**Uncharacterized protein (PA14_13950) in Pseudomonas aeruginosa**

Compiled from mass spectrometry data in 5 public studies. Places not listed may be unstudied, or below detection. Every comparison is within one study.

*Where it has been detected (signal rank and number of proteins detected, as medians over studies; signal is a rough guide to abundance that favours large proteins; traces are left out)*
cultured cells [#1200 of 2400 (5 studies, 720 to 2500)]

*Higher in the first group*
nutrient-replete growth vs 48 h nitrogen starvation [Pseudomonas aeruginosa UCBPP-PA14 cells in MOPS minimal medium]: 1.6× (n=4)

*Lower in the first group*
10 µM calprotectin vs untreated [Pseudomonas aeruginosa PA14 cells grown in metal-replete chemically defined medium]: 1.6× (n=5)